== WDR74 (WD repeat domain 74), Chlorocebus sabaeus ==

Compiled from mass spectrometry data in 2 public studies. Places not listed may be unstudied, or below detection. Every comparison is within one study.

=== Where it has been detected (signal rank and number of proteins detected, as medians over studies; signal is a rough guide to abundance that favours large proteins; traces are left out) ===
• Vero E6 cells (Chlorocebus sabaeus with Severe acute respiratory syndrome coronavirus 2); rank 2100 of 6100 (1 study)
• Vero E6 cells; rank 2100 of 6100 (1 study)
• COS-7 cells; rank 3700 of 7900 (1 study)